Title: Secreted protein (SCO0736), Streptomyces coelicolor

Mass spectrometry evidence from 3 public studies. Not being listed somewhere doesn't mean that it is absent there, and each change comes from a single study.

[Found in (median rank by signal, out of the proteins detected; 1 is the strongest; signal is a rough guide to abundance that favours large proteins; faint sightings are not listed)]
  cultured cells | #1100 of 1800 (1 study)

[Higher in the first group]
  41 h vs 29 h after inoculation (after vs before phosphate depletion) [mycelium of Streptomyces coelicolor M145 from batch fermentations]: 9.1x (n=3)
  65 h vs 33 h after inoculation (after vs before phosphate depletion) [mycelium of Streptomyces coelicolor M1152 from batch fermentations]: 2.5x (n=3)
  tetracycline (0.25 µg/ml, 2 h) vs untreated, in wild type [70S ribosome fractions from wild-type Streptomyces coelicolor A3(2) cells]: 2.6x (n=4)

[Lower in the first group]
  wblC deletion vs wild type, both treated with tetracycline [70S ribosome fractions from Streptomyces coelicolor A3(2) wblC deletion mutant cells vs 70S ribosome fractions from wild-type Streptomyces coelicolor A3(2) cells]: 1.7x (n=4)